mutS, DNA mismatch repair protein MutS, Proteus mirabilis [B4F220]

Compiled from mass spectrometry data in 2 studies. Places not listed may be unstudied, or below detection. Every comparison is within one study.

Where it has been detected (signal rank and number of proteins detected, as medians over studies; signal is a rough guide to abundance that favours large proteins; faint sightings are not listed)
  cultured cells; no. 370 of 1700 (1 study)
  biofilm (Proteus mirabilis with Escherichia coli); no. 1400 of 5300 (1 study)
  biofilm (Proteus mirabilis with Enterococcus faecalis); no. 1300 of 5000 (1 study)
  biofilm (Proteus mirabilis with Escherichia coli with Enterococcus faecalis); no. 1400 of 5700 (1 study)